IVNS1ABP BTB domain-containing protein, Gallus gallus

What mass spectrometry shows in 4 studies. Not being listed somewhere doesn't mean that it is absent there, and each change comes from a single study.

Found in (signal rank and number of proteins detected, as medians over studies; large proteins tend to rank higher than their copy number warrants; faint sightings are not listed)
midbrain	#1600 of 5800 (1 study)
DT40 cells	#2100 of 4100 (1 study)
bursa of Fabricius (Gallus gallus with Reticuloendotheliosis virus)	#3600 of 5600 (1 study)

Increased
chondrogenic micromass cultures from chicken embryonic limb bud chondroprogenitor cells; day 15 vs day 1 of chondrogenic culture: 2.8x (n=3)
chondrogenic micromass cultures from chicken embryonic limb bud chondroprogenitor cells; day 6 vs day 1 of chondrogenic culture: 1.9x (n=3)